**Alpha-mannosidase (LOC100798150), Glycine max**

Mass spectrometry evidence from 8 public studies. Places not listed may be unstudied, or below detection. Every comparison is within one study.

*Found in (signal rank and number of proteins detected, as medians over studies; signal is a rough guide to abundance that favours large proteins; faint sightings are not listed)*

• leaf — no. 490 of 1800 (4 studies, 330 to 1500)
• leaf (Glycine max with Tetranychus urticae) — no. 370 of 840 (1 study)
• alternative protein food — no. 830 of 4300 (1 study)
• seed — no. 1200 of 3500 (1 study)
• radicle — no. 1200 of 3100 (1 study)
• root — no. 1700 of 5500 (1 study)